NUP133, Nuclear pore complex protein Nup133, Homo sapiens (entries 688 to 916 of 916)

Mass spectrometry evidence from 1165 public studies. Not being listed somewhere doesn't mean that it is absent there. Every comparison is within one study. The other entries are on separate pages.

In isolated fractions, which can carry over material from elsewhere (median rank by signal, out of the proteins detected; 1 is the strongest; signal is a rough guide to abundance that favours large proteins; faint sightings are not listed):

• fibroblasts, nucleus (Homo sapiens with Murine respirovirus)  no. 300 of 6600 (1 study)
• fibroblasts, nucleus  no. 310 of 6600 (1 study)
• RPE1 cells, chromatin  no. 310 of 4600 (1 study)
• KBM-7 cells, chromatin  no. 300 of 3200 (1 study)
• HCT116 cells, nucleus  no. 310 of 3100 (4 studies, 85 to 920)
• HEK293T cells, REEP5-positive ER membrane vesicles  no. 340 of 3700 (1 study)
• naive pluripotent stem cells, chromatin  no. 430 of 5600 (1 study)
• HL-60 cells, nucleus  no. 230 of 1300 (1 study)
• foreskin fibroblasts, nucleus  no. 450 of 4500 (1 study)
• HEK293 cells, Sarkosyl-soluble fraction  no. 400 of 3300 (1 study)
• U2OS cells, microtubule-enriched residue  no. 400 of 2800 (1 study)
• HEK293T cells, microsomes  no. 620 of 6400 (1 study)
• fetal cortex cerebroids, insoluble extracellular matrix fraction  no. 420 of 2500 (1 study)
• BEL-1 cells, cell surface  no. 410 of 2300 (1 study)
• RS4;11 cells, cell surface  no. 440 of 2600 (1 study)
• KOPN-8 cells, cell surface  no. 400 of 2100 (1 study)
• ARH-77 cells, cell surface  no. 460 of 2500 (1 study)
• HEK293 cells, polysome fractions 9-10  no. 490 of 2900 (1 study)
• T47D cells, mitochondria  no. 420 of 2100 (1 study)
• HEK293F cells, nucleus  no. 660 of 5100 (1 study)
• iPSC-derived cardiac fibroblast matrix, decellularized extracellular matrix  no. 740 of 5700 (1 study)
• K562 cells, NP-40-soluble fraction  no. 730 of 5400 (1 study)
• AMO-1 cells, cell surface  no. 550 of 3000 (2 studies, 510 to 580)
• PNT2 cells, membranes  no. 570 of 3000 (1 study)
• SEM cells, cell surface  no. 540 of 2400 (1 study)
• RPMI 8226 cells, cell surface  no. 640 of 3400 (1 study)
• HEK293 cells, polysome fractions 11-20  no. 540 of 2300 (1 study)
• pancreatic cancer cell lines, nucleus  no. 600 of 2800 (1 study)
• MM.1S cells, cell surface  no. 620 of 2900 (1 study)
• BV-173 cells, cell surface  no. 580 of 2500 (1 study)
• MDA-MB-231 cells, mitochondria  no. 550 of 2100 (1 study)
• SU-DHL-5 cells, chromatin  no. 710 of 3400 (1 study)
• EBV B lymphoblastoid cells, cell surface  no. 630 of 2700 (1 study)
• rhabdomyosarcoma cells, membranes  no. 840 of 4500 (1 study)
• glioblastoma cells, mitochondria-associated membranes  no. 1200 of 7500 (1 study)
• MCF-12F cells, mitochondria  no. 620 of 2100 (1 study)
• REH cells, cell surface  no. 660 of 2300 (1 study)
• SUP-B15 cells, cell surface  no. 680 of 2300 (1 study)
• Jurkat cells, extracellular vesicles  no. 840 of 3600 (1 study)
• L363 cells, cell surface  no. 780 of 3000 (1 study)
• HEK293 cells, cytosol  no. 860 of 3500 (1 study)
• SHEP21N cells, membranes  no. 870 of 3200 (1 study)
• U2OS cells, nucleus  no. 850 of 3100 (1 study)
• metastatic melanoma tissue, extracellular vesicles  no. 1200 of 6000 (1 study)
• BEAS-2B cells, nucleus  no. 950 of 3600 (1 study)
• U2OS cells, chromatin  no. 1100 of 4400 (2 studies, 480 to 1600)
• iPSC-derived cortical neurons, insoluble fraction  no. 950 of 3200 (1 study)
• HEK293 cells, nucleoplasm  no. 980 of 3400 (1 study)
• Huh7 cells, cytoplasm  no. 1300 of 5700 (1 study)
• K562 cells, lysosomal insoluble fraction  no. 1000 of 3600 (1 study)
• fibroblasts, organelles  no. 1400 of 6700 (1 study)
• HEK293 cells, mitochondria  no. 1500 of 6900 (3 studies, 980 to 2000)
• BLaER1 cells, chromatin  no. 1300 of 4800 (1 study)
• engineered vascular tissue, ECM-enriched extract (guanidine)  no. 1700 of 7800 (1 study)
• MDA-MB-231 cells, nucleus  no. 1400 of 4600 (1 study)
• IMR-90 cells, insoluble fraction  no. 1800 of 7300 (1 study)
• fibroblasts, organelles (Homo sapiens with Murine respirovirus)  no. 1700 of 6700 (1 study)
• fibroblasts, cytosol  no. 1700 of 6100 (1 study)
• LAPC-4 cells, extracellular vesicles  no. 1700 of 5600 (1 study)

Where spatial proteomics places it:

• nucleus  NCI-H1975 cells, NCI-H727 cells, U2OS cells, SGBS adipocytes, SGBS preadipocytes, THP-1 cells, HCT116 cells

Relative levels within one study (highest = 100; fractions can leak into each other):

• RS4;11 cells cell surface 100, KOPN-8 cells cell surface 97, BEL-1 cells cell surface 90, SEM cells cell surface 82, down to TOM-1 cells cell surface 49
• HL-60 cells 100, MOLM-13 cells 75, KG-1 cells 73, NB4 cells 70, down to EOL-1 cells 47
• 2102Ep cells 100, embryonic stem cells 74, foreskin fibroblasts 28
• PNT2 cells membranes 100, SK-BR-3 cells membranes 27, Caco-2 cells membranes 27
• induced pluripotent stem cells 100, iPSC-derived endothelial cells 43, HUVEC 33
• Panc 10.05 cells 100, HPAC cells 86, AsPC-1 cells 82, SW1990 cells 74, down to MIA PaCa-2 cells 55
• fractions of HEK293T cells: REEP5-positive ER membrane vesicles 100, whole 48, microsomes 44

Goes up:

• development group (neonates and infants) vs children and adults, in brain microvessels isolated from post-mortem human cortex: 1.7-fold (n=10)
• colorectal cancer tumor vs adjacent normal tissue, in colon tissue from colorectal cancer patients: 1.6-fold (n=45)
• colorectal adenocarcinoma vs matched benign colonic mucosa, in colorectal adenocarcinoma tissue of colorectal cancer patients vs colonic mucosa of colorectal cancer patients: 1.7-fold (n=15)
• MG132 vs DMSO in complete medium, in human HEK293T cells: 2-fold (n=4)
• MLN4924 vs DMSO in complete medium, in human HEK293T cells: 2.2-fold (n=4)
• MG132 vs DMSO in cysteine-free medium, in human HEK293T cells: 2.4-fold (n=4)
• MLN4924 vs DMSO in cysteine-free medium, in human HEK293T cells: 2-fold (n=4)
• narciclasine (24 h) vs DMSO, in human HMC3 microglial cells: 1.5-fold (n=3)
• day 7 vs day 0 of differentiation, in human imBMEP-A immortalized bone marrow erythroid progenitor cells: 1.6-fold (n=8)
• Torin vs untreated, in quintuple ER-phagy receptor knockout, in day-12 induced neurons derived from human H9 embryonic stem cells: 1.3-fold (n=3)
• iPSC 201B7 vs parental dermal fibroblasts, in human induced pluripotent stem cells 201B7 vs human dermal fibroblasts HDF1388 in culture: 2.3-fold (n=3)
• pro-fibrotic conditions (no bFGF, higher seeding density) vs control (bFGF), in decellularized extracellular matrix deposited by iPSC-derived cardiac fibroblasts: 2-fold (n=3)
• CDS2 knockout vs control sgRNA, in human K562 leukemia cells: 1.6-fold (n=4)
• hepatocellular carcinoma tumor vs adjacent non-tumor tissue, in liver tissue from patients with hepatocellular carcinoma: 2-fold (n=124)
• in vivo matured MII vs germinal vesicle stage, in human oocytes: 3.1-fold (n=12)
• oxaliplatin vs untreated, both with OGT knockdown, in human SW620 colorectal cancer cells: 2.6-fold (n=3)
• MVA infection (12 h) vs mock-infected (12 h), in PMA-differentiated human THP-1 macrophages: 1.3-fold (n=2)
• 1 mM glyoxal (48 h) vs untreated, in primary human umbilical vein endothelial cells (HUVEC) cultured in vitro: 2.3-fold (n=4)

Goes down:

• PeS-9 (4 µM, 48 h) vs DMSO vehicle, in human 22Rv1 prostate cancer cells: 1.7-fold (n=3)
• EBV infection (7 days) vs uninfected, in primary B cells isolated from human peripheral blood and cultured: 1.3-fold (n=3)
• 24 h after induction vs uninduced, both DMSO vehicle, in chromatin fraction of human BLaER1 cells: 1.9-fold (n=3)
• day 43 vs day 0 of differentiation, in human cerebral organoids derived from stem cells: 1.6-fold (n=4)
• day 70 vs day 0 of differentiation, in human cerebral organoids derived from stem cells: 2.1-fold (n=4)
• day 120 vs day 0 of differentiation, in human cerebral organoids derived from stem cells: 2.2-fold (n=4)
• cortical organoids (IDMA medium) vs undifferentiated iPSCs, in 10-week cortical organoids differentiated from human induced pluripotent stem cells vs human induced pluripotent stem cells (UCLiOO017-A-1 line): 2.6-fold (n=3)
• cortical organoids (BrainPhys medium) vs undifferentiated iPSCs, in 10-week cortical organoids differentiated from human induced pluripotent stem cells vs human induced pluripotent stem cells (UCLiOO017-A-1 line): 2.3-fold (n=3)
• cysteine vs untreated, in human cultured cells: 1.7-fold (n=3)
• 3D bioreactor vs 2D plate culture, exomeres, in conditioned medium of human DiFi colorectal cancer cells: quantified only in Exomere 2D (n=3)
• CSC-enriched spheroids in serum-free 3D culture vs adherent parental cells in serum-containing medium, in human HCT116 colorectal cancer cells: 2.8-fold (n=3)
• DMAC1 knockout vs wild type, in human HEK293T cells: 1.6-fold (n=3)
• LYSET knockout vs wild type, in lysosomes purified from human HEK293T cells: 1.8-fold (n=3)
• day 12 of hepatogenic differentiation vs day 0 undifferentiated, in human induced pluripotent stem cells undergoing hepatogenic differentiation: 1.9-fold (n=4)
• day 12 of HC3X differentiation vs day 0 undifferentiated, in human induced pluripotent stem cells undergoing hepatogenic differentiation: 2.4-fold (n=4)
• day 20 of HC3X differentiation vs day 0 undifferentiated, in human induced pluripotent stem cells undergoing hepatogenic differentiation: 2.5-fold (n=4)
• ionizing radiation-induced senescence vs proliferating cells, in human hTERT RPE-1 retinal pigment epithelial cells: 1.8-fold (n=4)
• induced hepatocytes vs iPSCs, both control, in induced hepatocytes differentiated from human iPSCs in culture vs human induced pluripotent stem cells: 1.5-fold (n=5)
• Ngn2-induced neurons (18 days) vs hiPSCs, in human hiPSC-derived Ngn2-induced neurons vs human hiPSCs: 1.8-fold (n=2)
• day 1 vs day 0 of neuronal differentiation, in H9 human embryonic stem cells differentiating into induced neurons by NGN2 induction: 1.6-fold (n=2)
• day 2 vs day 0 of neuronal differentiation, in H9 human embryonic stem cells differentiating into induced neurons by NGN2 induction: 1.7-fold (n=2)
• day 4 vs day 0 of neuronal differentiation, in H9 human embryonic stem cells differentiating into induced neurons by NGN2 induction: 1.8-fold (n=2)
• day 6 vs day 0 of neuronal differentiation, in H9 human embryonic stem cells differentiating into induced neurons by NGN2 induction: 1.7-fold (n=2); this study has 3 more such comparisons
• 9 days of differentiation vs undifferentiated iPSCs, in human iPSC-derived NGN2-induced glial-free excitatory neurons (igNeurons) differentiated from iPSCs: 2.5-fold (n=3)
• day 40 neurons vs undifferentiated iPSCs, in human iPSC-derived NGN2-induced glial-free excitatory neurons (igNeurons) differentiated from iPSCs: 5.1-fold (n=3)
• day 14 of neuronal induction vs undifferentiated iPSCs, in human iPSC-derived cells carrying doxycycline-inducible NGN2, cultured feeder-free: 1.6-fold (n=3)
• day 60 vs day 5 of maturation, wild type, in human iPSC-derived cardiomyocytes: 2.2-fold (n=3)
• day 60 vs day 5 of maturation, cTnC D65A mutant, in human iPSC-derived cardiomyocytes: 1.9-fold (n=3)
• iPSC-derived endothelial cells (day 21) vs undifferentiated iPSCs, in human iPSC-derived endothelial cells vs human induced pluripotent stem cells: 2.2-fold (n=3)
• day 10 of neuronal differentiation vs undifferentiated iPSCs, in human KOLF2.1J iPSCs differentiated into neurons in culture: 2.1-fold (n=5)
• day 14 of neuronal differentiation vs undifferentiated iPSCs, in human KOLF2.1J iPSCs differentiated into neurons in culture: 2.4-fold (n=5)
• day 21 of neuronal differentiation vs undifferentiated iPSCs, in human KOLF2.1J iPSCs differentiated into neurons in culture: 2.4-fold (n=5)
• day 28 of neuronal differentiation vs undifferentiated iPSCs, in human KOLF2.1J iPSCs differentiated into neurons in culture: 2.9-fold (n=5)
• day 4 of differentiation vs day 0 iPSCs, in human Ff-I01 iPSCs differentiated into hepatocyte-like cells in 2D culture: 1.5-fold (n=2)
• day 9 of differentiation vs day 0 iPSCs, in human Ff-I01 iPSCs differentiated into hepatocyte-like cells in 2D culture: 1.4-fold (n=3)
• day 11 of differentiation vs day 0 iPSCs, in human Ff-I01 iPSCs differentiated into hepatocyte-like cells in 2D culture: 1.5-fold (n=3)
• day 13 of differentiation vs day 0 iPSCs, in human Ff-I01 iPSCs differentiated into hepatocyte-like cells in 2D culture: 1.6-fold (n=3); this study has 2 more such comparisons
• MYLIP knockdown vs non-targeting control, in lysosomes isolated by Lyso-IP from human K562 CRISPRi cells (total lysosomal extract): 1.5-fold (n=3)
• ATP6V1E1 knockdown vs non-targeting control, in lysosomes isolated by Lyso-IP from human K562 CRISPRi cells (total lysosomal extract): 1.4-fold (n=3)
• day 15 of differentiation vs day 0, wild type, in human LUHMES cells differentiated towards neurons in culture: 1.5-fold (n=3)
• palbociclib (7 days) vs DMSO, in serum-containing medium, in human MDA-MB-231 breast cancer cells: 1.3-fold (n=2)
• IGF1 supplementation vs none, day 3 of differentiation, in primary human myotubes differentiated in culture from skeletal muscle myoblasts in serum-free medium: 2-fold (n=4)
• IGF1 supplementation vs none, day 5 of differentiation, in primary human myotubes differentiated in culture from skeletal muscle myoblasts in serum-free medium: 1.8-fold (n=4)
• IGF1 supplementation vs none, day 7 of differentiation, in primary human myotubes differentiated in culture from skeletal muscle myoblasts in serum-free medium: 1.9-fold (n=4)
• IGF1 supplementation vs none, day 8 of differentiation, in primary human myotubes differentiated in culture from skeletal muscle myoblasts in serum-free medium: 3.1-fold (n=4)
• IGF1 supplementation vs none, day 10 of differentiation, in primary human myotubes differentiated in culture from skeletal muscle myoblasts in serum-free medium: 3-fold (n=4)
• day 8 vs day 0 of neuronal induction, 2D culture, in human ReNcell neural stem cells differentiated into neurons: 1.3-fold (n=2)
• day 18 vs day 0 of neuronal induction, 2D culture, in human ReNcell neural stem cells differentiated into neurons: 1.5-fold (n=2)
• aging vs control, in human WI-38 fibroblast cells: 1.5-fold

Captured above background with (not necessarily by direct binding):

• FLAG-SPSB1 pull-down vs empty vector pull-down, in anti-FLAG pull-downs from human 293FT cells: quantified only in SPSB1 bait (n=4)
• ARNTL pull-down vs IgG, enzalutamide-resistant 42D cells, in RIME pull-downs from human 42D enzalutamide-resistant prostate cancer cells: 12-fold (n=4)
• TCL1A antibody pull-down vs IgG isotype control, in immunoprecipitates from human chronic lymphocytic leukemia cells vs immunoprecipitates from human B-cell lysates: 4.5-fold (n=3)
• ADAR1 p150 EAA mutant bait vs GFP control bait, no interferon, in tagged-bait pull-downs from human Flp-In T-REx 293 cells: 3.9-fold (n=3)
• TurboID-PARP7 pull-down vs parental cells without TurboID, in streptavidin pull-downs of biotinylated proteins from human HAP1 cells: 11-fold (n=3)
• TSR1-GFP pull-down vs untagged control, in anti-GFP pull-downs from human HCT116 cells: 2.7-fold (n=3)
• wild-type GCase pull-down vs empty vector control, in anti-FLAG pull-downs from human Flp-In T-REx HEK293 cells inducibly expressing V5-FLAG-tagged GCase or empty vector: 4.3-fold (n=2)
• E326K GCase pull-down vs empty vector control, in anti-FLAG pull-downs from human Flp-In T-REx HEK293 cells inducibly expressing V5-FLAG-tagged GCase or empty vector: 4.4-fold (n=2)
• L444P GCase pull-down vs empty vector control, in anti-FLAG pull-downs from human Flp-In T-REx HEK293 cells inducibly expressing V5-FLAG-tagged GCase or empty vector: 4.1-fold (n=2)
• FAME immunoprecipitation vs negative control immunoprecipitation, in immunoprecipitates from human HEK293 cells expressing mouse FAME: 7.7-fold (n=6)
• TurboID-SCAPER pull-down vs untagged cells, both with combretastatin A4, in streptavidin pull-downs of biotinylated proteins from human Flp-In T-REx HEK293 cells: 4.7-fold (n=2)
• GFP-MGF360-21R pull-down vs GFP alone, in anti-GFP pull-downs from human HEK293 cells infected with ASFV: 4.6-fold (n=3)
• TTC33-EGFP pull-down vs non-tagged control, in anti-GFP pull-downs from human HEK293-derived cells: 2.1-fold (n=3)
• MBP-TTC33 pull-down vs empty-vector control, in pull-downs from human HEK293 cells: quantified only in MBP-TTC33 (n=2)
• HA-miniTurboID-DPP9 S730A pull-down vs cells without bait, both with thapsigargin, in streptavidin pull-downs of biotinylated proteins from human HEK293 DPP9 knockout Flp-In T-REx cells: 29-fold (n=2)
• BmTyr with Cu labeling vs untransfected, in human HEK293T cells, nucleus proximity-labeling samples: 11-fold (n=3)
• BirA*-LSD1 pull-down vs BirA*-NLS, in streptavidin pull-downs from human HEK293T cells transiently expressing BirA* fusion proteins: 2.9-fold (n=3)
• APEX2-SEC12 vs APEX2 alone, in parental cells, in human 293T cells expressing APEX2 alone or APEX2-tagged ER exit site components: quantified only in PAR SEC12 (n=4)
• APEX2-SEC13 vs APEX2 alone, in parental cells, in human 293T cells expressing APEX2 alone or APEX2-tagged ER exit site components: quantified only in PAR SEC13 (n=4)
• TurboID-FOXN4 pull-down vs TurboID alone, in streptavidin pull-downs from human 293T cells expressing TurboID: 5.6-fold (n=3)
• ZNF746 miniTurbo pull-down (DMSO) vs NLS-miniTurbo control, in streptavidin pull-downs of biotinylated proteins from human HEK293T cells expressing miniTurbo fusions: quantified only in ZNF746 DMSO (n=3)
• AKAP2 pull-down vs empty vector pull-down, in Strep-Tactin pull-downs from human HEK293T cells: quantified only in AKAP2 bait (n=3)
• TOMM22-FLAG pull-down vs empty vector pull-down, in anti-FLAG pull-downs from mitochondria of human HEK293T cells: 2.1-fold (n=4)
• APEX2-lamin A fusion vs free APEX2, in streptavidin pull-downs of biotinylated proteins from live human HEK293T cells expressing APEX2 constructs: 2.2-fold (n=4)
• SunTag-tagged PFN1 C71G vs untagged PFN1 C71G, in streptavidin pull-downs from methanol-fixed human HEK293T cells expressing profilin 1 variants, labelled in trans with antibody-APEX2: 2.6-fold (n=3)
• SunTag-tagged PFN1 G118V vs untagged PFN1 G118V, in streptavidin pull-downs from methanol-fixed human HEK293T cells expressing profilin 1 variants, labelled in trans with antibody-APEX2: 4.7-fold (n=3)
• IRE1α-TurboID vs V5-TurboID control, both with DMSO, in streptavidin pull-downs of biotinylated proteins from human HMC-1.2 mast cell leukemia cells expressing IRE1α-TurboID vs streptavidin pull-downs of biotinylated proteins from human HMC-1.2 mast cell leukemia cells expressing V5-TurboID: 5.9-fold (n=3)
• IRE1α-TurboID vs V5-TurboID control, both with tunicamycin, in streptavidin pull-downs of biotinylated proteins from human HMC-1.2 mast cell leukemia cells expressing IRE1α-TurboID vs streptavidin pull-downs of biotinylated proteins from human HMC-1.2 mast cell leukemia cells expressing V5-TurboID: 3.4-fold (n=3)
• ARNTL pull-down vs IgG, cells in FBS, in RIME pull-downs from human LNCaP prostate cancer cells: 5.4-fold (n=4)
• ARNTL pull-down vs IgG, cells treated with enzalutamide for 48 h, in RIME pull-downs from human LNCaP prostate cancer cells: 5.3-fold (n=4)
• TRIM24 pull-down vs IgG, in RIME pull-downs from human MCF-7 cells: 3.4-fold (n=4)
• CXXC1 pull-down vs IgG control, in anti-IgG, anti-CXXC1 and anti-SETD1 immunoprecipitations from human multiple myeloma cells: 6-fold (n=4)
• V5-CT45 pull-down vs V5 alone, in anti-V5 pull-downs from human OVCAR5 ovarian cancer cells: quantified only in OVCAR5 V5-CT45 (n=3)
• HA-FLAG-CCNF pull-down vs HA-FLAG-TBC1D7 pull-down, in anti-HA pull-downs from human SH-SY5Y cells stably expressing HA-FLAG-tagged proteins: 7-fold (n=3)
• MX2-TurboID fusion vs TurboID released from MX2 (T2A control), no interferon, in streptavidin pull-downs of biotinylated proteins from human U87-MG cells expressing doxycycline-induced MX2 constructs with TurboID: 2.6-fold (n=4)
• MX2-TurboID fusion vs TurboID released from MX2 (T2A control), both infected with HSV-1, in streptavidin pull-downs of biotinylated proteins from human U87-MG cells expressing doxycycline-induced MX2 constructs with TurboID: 3.1-fold (n=4)

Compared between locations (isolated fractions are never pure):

• embryonal carcinoma cells vs foreskin fibroblasts, in Homo sapiens: 3.7-fold higher (n=3)
• nucleus vs cytosol, resting cells, in Homo sapiens CD4+ T cells: 5.1-fold higher (n=3)
• isolated cerebral vessels vs bulk cortical tissue, in cortical brain tissue of healthy adult humans: 7.5-fold higher (n=4)
• nucleus vs cytoplasm in mock-infected cells, in Homo sapiens cultured cells: 19-fold higher (n=4)
• supermeres vs extracellular vesicle pellet, 2D culture, in conditioned medium of human DiFi colorectal cancer cells: 4.9-fold lower (n=3)
• embryonic stem cells vs foreskin fibroblasts, in Homo sapiens: 2.7-fold higher (n=3)
• foreskin fibroblasts vs H9 embryonic stem cells, in Homo sapiens: 1.6-fold lower (n=3)
• foreskin fibroblasts vs HS980 embryonic stem cells, in Homo sapiens: 1.5-fold lower (n=3)
• nuclear vs cytoplasmic fraction, mock-infected, in Homo sapiens foreskin fibroblasts: 21-fold higher (n=3)
• nuclear fraction vs cytoplasmic fraction, in Homo sapiens HEK293F cells: 7.1-fold higher (n=4)
• HT-29 cells vs iPSCs, in Homo sapiens: 1.3-fold lower (n=3)
• Huh-7 Lunet hepatoma cells vs HEK293 cells, in Homo sapiens: 2.4-fold lower (n=4)
• HUVECs vs iPSCs, in Homo sapiens: 2.9-fold lower (n=3)
• neurites vs somata, wild-type ZNF804A, in Homo sapiens iPSC-derived cortical neurons: 2.3-fold lower (n=5)
• KURAMOCHI vs CAOV3 cells, in Homo sapiens: 1.7-fold higher (n=6)
• liver sinusoidal endothelial cells vs hepatocytes, in Homo sapiens: 1.8-fold higher (n=3)
• low-density vs normal-density neutrophils, both from G-CSF-treated donors, in Homo sapiens: 2.1-fold higher (n=6)
• MCF-7 vs HEK293 cells, in Homo sapiens: 2.6-fold lower (n=3)
• nucleus vs cytosol, in human neural stem cells: 1.8-fold higher (n=4)
• PC3 vs 22RV1 cells, both vehicle controls in full medium, in Homo sapiens: 2.5-fold higher (n=2)

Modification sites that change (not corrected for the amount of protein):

• K825 acetylation (Q8WUM0): KANSL2 knockout vs wild type, in human JJN3 multiple myeloma cells: 1.5-fold lower (n=4)
• S1021 phosphorylation (Q8WUM0): 10% serum (10 min) vs untreated, in human DLD-1 cells: 3.1-fold lower (n=4)
• S27 phosphorylation (Q8WUM0): vvDD-IL2 vaccinia virus infection vs mock, in human PANC-1 pancreatic carcinoma cells: 1.4-fold lower (n=4)
• S27 and/or T28 phosphorylation (Q8WUM0): LB-100 (4 µM, 12 h) vs untreated, in human SW-480 colorectal adenocarcinoma cells: 2.4-fold higher (n=4)
• S27 and/or T28 phosphorylation (Q8WUM0): 10 µM ALGERNON (72 h) vs untreated, in human U251 glioblastoma cells: 3-fold higher (n=4)
• S41 phosphorylation (Q8WUM0): Salmonella infection (30 min) vs uninfected, in human HCT116 cells: 3.7-fold higher (n=3)
• S41 phosphorylation (Q8WUM0): Salmonella infection (2 h) vs uninfected, in human HCT116 cells: 1.7-fold higher (n=3)
• S41 phosphorylation (Q8WUM0): Salmonella infection for 2 h vs 30 min, in human HCT116 cells: 2-fold lower (n=3)
• S41 phosphorylation (Q8WUM0): cisplatin for 24 h vs untreated, V5-CT45 cells, in human OVCAR5 ovarian cancer cells: quantified only in CT45 cisplatin 24h (n=4)
• S44 phosphorylation (Q8WUM0): Salmonella infection (30 min) vs uninfected, in human HCT116 cells: 2.6-fold higher (n=3)
• S44 phosphorylation (Q8WUM0): Salmonella infection for 2 h vs 30 min, in human HCT116 cells: 1.7-fold lower (n=3)
• S45 phosphorylation (Q8WUM0): vincristine vs untreated, in human BE(2)-C MYCN-amplified neuroblastoma cells: 5.3-fold higher (n=3)
• S45 phosphorylation (Q8WUM0): 30 min anti-IgM stimulation vs unstimulated, both with DMSO solvent, in human BL-2 Burkitt lymphoma cells: 1.4-fold lower (n=2)
• S45 phosphorylation (Q8WUM0): Salmonella infection (30 min) vs uninfected, in human HCT116 cells: 4.4-fold higher (n=3)
• S45 phosphorylation (Q8WUM0): Salmonella infection (2 h) vs uninfected, in human HCT116 cells: 2.1-fold higher (n=3)
• S45 phosphorylation (Q8WUM0): Salmonella infection for 2 h vs 30 min, in human HCT116 cells: 2.1-fold lower (n=3)
• S45 phosphorylation (Q8WUM0): 10% serum (10 min) vs untreated, in human ML-1 cells: 3.1-fold higher (n=4)
• S45 phosphorylation (Q8WUM0): DYRK1A(WT)-SFB overexpression vs parental, in human RPE-1 retinal pigment epithelial cells: 1.5-fold higher (n=4)
• S45 phosphorylation (Q8WUM0): kinase-dead DYRK1A(K188R)-SFB vs wild-type DYRK1A-SFB overexpression, in human RPE-1 retinal pigment epithelial cells: 1.4-fold lower (n=4)
• S45 phosphorylation (Q8WUM0): 10 µM ALGERNON (72 h) vs untreated, in human U251 glioblastoma cells: 2.3-fold higher (n=4)
• S50 phosphorylation (Q8WUM0): vincristine vs untreated, in human BE(2)-C MYCN-amplified neuroblastoma cells: 9.1-fold higher (n=3)
• S50 phosphorylation (Q8WUM0): DYRK1A(WT)-SFB overexpression vs parental, in human RPE-1 retinal pigment epithelial cells: 1.8-fold lower (n=4)
• S50 phosphorylation (Q8WUM0): kinase-dead DYRK1A(K188R)-SFB vs wild-type DYRK1A-SFB overexpression, in human RPE-1 retinal pigment epithelial cells: 1.8-fold higher (n=4)
• S50 phosphorylation (Q8WUM0): SCF (8 min) vs untreated, in human skin-derived mast cells cultured from skin: quantified only in SCF 8 min (n=3)
• S50 phosphorylation (Q8WUM0): SCF (30 min) vs untreated, in human skin-derived mast cells cultured from skin: quantified only in SCF 30 min (n=3)
• S50 phosphorylation (Q8WUM0): SCF (8 min) vs untreated, in human skin-derived mast cells cultured from foreskin tissue: quantified only in SCF 8 min (n=3)
• S50 phosphorylation (Q8WUM0): SCF (30 min) vs untreated, in human skin-derived mast cells cultured from foreskin tissue: quantified only in SCF 30 min (n=3)
• S50 phosphorylation (Q8WUM0): 4 days vs 0 min of differentiation, in human pluripotent stem cells differentiating into cerebral organoids: 1.9-fold lower (n=4)
• S50 phosphorylation (Q8WUM0): 10 µM ALGERNON (72 h) vs untreated, in human U251 glioblastoma cells: 2.1-fold higher (n=4)
• S57 phosphorylation (Q8WUM0): 4 days vs 0 min of differentiation, in human pluripotent stem cells differentiating into cerebral organoids: 1.6-fold higher (n=4)
• S57 phosphorylation (Q8WUM0): 8 days vs 0 min of differentiation, in human pluripotent stem cells differentiating into cerebral organoids: 1.6-fold higher (n=4)
• S7 phosphorylation (Q8WUM0): HBSS starvation (1 h) vs fed DMEM, in human A549 cells: 1.5-fold lower (n=6)
• S7 phosphorylation (Q8WUM0): LB-100 (4 µM, 12 h) vs untreated, in human SW-480 colorectal adenocarcinoma cells: 1.7-fold higher (n=4)
• S72 phosphorylation (Q8WUM0): 10% serum (10 min) vs untreated, in human ML-1 cells: 2.5-fold higher (n=4)
• S755 phosphorylation (Q8WUM0): USP7 inhibitor (4 h) vs untreated, in human retinal pigment epithelial cells: 1.7-fold higher (n=2)
• T10 phosphorylation (Q8WUM0): HBSS starvation (1 h) vs fed DMEM, in human A549 cells: 2.3-fold lower (n=6)
• T28 phosphorylation (Q8WUM0): 4 days vs 0 min of differentiation, in human pluripotent stem cells differentiating into cerebral organoids: 1.3-fold lower (n=4)
• T31 phosphorylation (Q8WUM0): 10 µM ALGERNON (72 h) vs untreated, in human U251 glioblastoma cells: 2.7-fold higher (n=4)
• T512 phosphorylation (Q8WUM0): cisplatin for 24 h vs untreated, V5 control cells, in human OVCAR5 ovarian cancer cells: quantified only in V5 cisplatin 24h (n=4)